**Equus caballus SCGB1A1 – Uteroglobin [Q8MKG2]**

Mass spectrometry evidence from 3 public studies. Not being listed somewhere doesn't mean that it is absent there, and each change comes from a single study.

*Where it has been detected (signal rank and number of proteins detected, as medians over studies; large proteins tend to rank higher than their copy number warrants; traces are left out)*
* endometrium | rank 11 of 2000 (1 study)
* yolk sac fluid | rank 140 of 660 (1 study)
* uterine fluid | rank 230 of 360 (1 study)
* left atrium | rank 1700 of 2500 (1 study)